# ZMO1955 – malate dehydrogenase (oxaloacetate-decarboxylating) in Zymomonas mobilis

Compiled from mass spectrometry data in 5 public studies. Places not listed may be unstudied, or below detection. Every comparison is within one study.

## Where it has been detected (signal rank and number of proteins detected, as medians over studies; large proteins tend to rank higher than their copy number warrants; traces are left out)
cultured cells  rank 240 of 1500 (5 studies, 210 to 250)

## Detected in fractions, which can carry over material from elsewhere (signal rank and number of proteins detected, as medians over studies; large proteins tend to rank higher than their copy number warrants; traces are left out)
cultured cells, culture medium  rank 250 of 1200 (1 study)

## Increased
100% hydrolysate vs minimal medium — Zymomonas mobilis ZM4 cultures grown anaerobically — 1.6x (n=3)

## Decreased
aerobic vs anaerobic growth, rich medium, growth phase — Zymomonas mobilis ZM4 cells grown in rich medium with glucose — 1.8x (n=3)
aerobic vs anaerobic growth, rich medium, stationary phase — Zymomonas mobilis ZM4 cells grown in rich medium with glucose — 1.8x (n=3)